# SLC45A4 (Solute carrier family 45 member 4) in Homo sapiens [Q5BKX6]

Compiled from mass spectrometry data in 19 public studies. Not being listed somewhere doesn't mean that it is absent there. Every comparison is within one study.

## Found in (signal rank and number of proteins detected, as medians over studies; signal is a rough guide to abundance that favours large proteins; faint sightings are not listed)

* patient-derived tumoroids — #2700 of 6600 (1 study)
* germinal vesicle oocytes — #2800 of 6000 (1 study)
* A549 cells — #4400 of 7900 (1 study)
* NCI-H660 cells — #5300 of 9500 (1 study)

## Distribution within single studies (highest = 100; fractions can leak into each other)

* HCC1187 cells 100, HCC1937 cells 54, BT-549 cells 35, HCC70 cells 25, down to SK-BR-3 cells 19
* HCC1143 cells 100, HCC38 cells 57, BT-20 cells 56, MDA-MB-157 cells 47, down to T47D cells 42
* COG-LL-332h cells 100, KARPAS-45 cells 86, TALL-104 cells 80, A3 cells 77, down to NALL-1 cells 8

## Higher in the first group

* 50 µM mitragynine (24 h) vs DMSO vehicle [human HT-29 colorectal adenocarcinoma cells]: 1.5-fold (n=5)
* MERS-CoV infection (24 h) vs mock [human Huh7 hepatoma cells]: 1.3-fold (n=3)
* day 17 of differentiation vs day 0 iPSCs [human Ff-I01 iPSCs differentiated into hepatocyte-like cells in 2D culture]: 4-fold (n=2)
* MYLIP knockdown vs non-targeting control [lysosomes isolated by Lyso-IP from human K562 CRISPRi cells (total lysosomal extract)]: 1.5-fold (n=3)
* ATP6V1E1 knockdown vs non-targeting control [lysosomes isolated by Lyso-IP from human K562 CRISPRi cells (total lysosomal extract)]: 2.1-fold (n=3)

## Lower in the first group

* day 4 vs day 0 of neuronal differentiation [H9 human embryonic stem cells differentiating into induced neurons by NGN2 induction]: 1.6-fold (n=2)
* day 6 vs day 0 of neuronal differentiation [H9 human embryonic stem cells differentiating into induced neurons by NGN2 induction]: 1.4-fold (n=2)
* day 8 vs day 0 of neuronal differentiation [H9 human embryonic stem cells differentiating into induced neurons by NGN2 induction]: 2.1-fold (n=2)
* day 10 vs day 0 of neuronal differentiation [H9 human embryonic stem cells differentiating into induced neurons by NGN2 induction]: 2.3-fold (n=2)
* day 12 vs day 0 of neuronal differentiation [H9 human embryonic stem cells differentiating into induced neurons by NGN2 induction]: 1.6-fold (n=2)
* CL1-5 cell line vs CL1-0 cell line [membrane proteins from human lung adenocarcinoma cell lines]: quantified only in CL1-0 (n=3)
* 48 h after enzymatic dissociation vs undissociated monolayer [human induced pluripotent stem cell-derived retinal pigment epithelium monolayers]: 1.3-fold (n=3)

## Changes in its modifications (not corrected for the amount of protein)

* S346 phosphorylation (Q5BKX6): 8 days vs 0 min of differentiation [human pluripotent stem cells differentiating into cerebral organoids]: 1.5-fold lower (n=4)
* S348 phosphorylation (Q5BKX6): copanlisib plus subasumstat (24 h) vs vehicle control (24 h) [human pancreatic ductal adenocarcinoma cells]: 1.7-fold lower (n=3)
* S348 phosphorylation (Q5BKX6): 4 days vs 0 min of differentiation [human pluripotent stem cells differentiating into cerebral organoids]: 1.3-fold lower (n=4)
* S348 phosphorylation (Q5BKX6): 8 days vs 0 min of differentiation [human pluripotent stem cells differentiating into cerebral organoids]: 1.4-fold lower (n=4)
* S389 phosphorylation (Q5BKX6): 4 days vs 0 min of differentiation [human pluripotent stem cells differentiating into cerebral organoids]: 1.8-fold lower (n=4)
* S389 phosphorylation (Q5BKX6): 8 days vs 0 min of differentiation [human pluripotent stem cells differentiating into cerebral organoids]: 1.7-fold lower (n=4)
* S411 phosphorylation (Q5BKX6): 30 min anti-IgM stimulation vs unstimulated, both with DMSO solvent [human BL-2 Burkitt lymphoma cells]: 1.6-fold higher (n=2)
* S411 phosphorylation (Q5BKX6): vvDD-IL2 vaccinia virus infection vs mock [human PANC-1 pancreatic carcinoma cells]: 1.6-fold higher (n=4)
* S425 phosphorylation (Q5BKX6): DYRK1A(WT)-SFB overexpression vs parental [human RPE-1 retinal pigment epithelial cells]: 1.3-fold higher (n=4)
* S425 phosphorylation (Q5BKX6): kinase-dead DYRK1A(K188R)-SFB vs wild-type DYRK1A-SFB overexpression [human RPE-1 retinal pigment epithelial cells]: 1.5-fold lower (n=4)
* S732 phosphorylation (Q5BKX6): 4 days vs 0 min of differentiation [human pluripotent stem cells differentiating into cerebral organoids]: 1.7-fold lower (n=4)
* S732 phosphorylation (Q5BKX6): 8 days vs 0 min of differentiation [human pluripotent stem cells differentiating into cerebral organoids]: 1.6-fold lower (n=4)
* T347 phosphorylation (Q5BKX6): CRP-XL (10 µg/ml, 5 min) vs resting [washed blood platelets from healthy adult volunteers]: 1.5-fold lower (n=5)